IPO9 (Importin 9), Bos taurus

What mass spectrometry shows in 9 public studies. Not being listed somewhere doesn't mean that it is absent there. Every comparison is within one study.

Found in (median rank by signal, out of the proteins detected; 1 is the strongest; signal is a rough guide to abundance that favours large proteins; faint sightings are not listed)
• kidney; no. 1500 of 5200 (1 study)
• granulosa cells; no. 1500 of 4100 (1 study)
• peripheral blood lymphocytes; no. 1100 of 1900 (1 study)
• endometrial epithelial cells; no. 1000 of 1700 (1 study)
• submandibular gland; no. 1400 of 3100 (1 study)
• myoblasts; no. 1900 of 4800 (1 study)
• MDBK cells; no. 1700 of 3100 (1 study)
• MDBK cells (Bos taurus with Caprine alphaherpesvirus 1); no. 1800 of 3100 (1 study)
• arcuate nucleus; no. 2400 of 4300 (1 study)
• testis; no. 3100 of 4400 (1 study)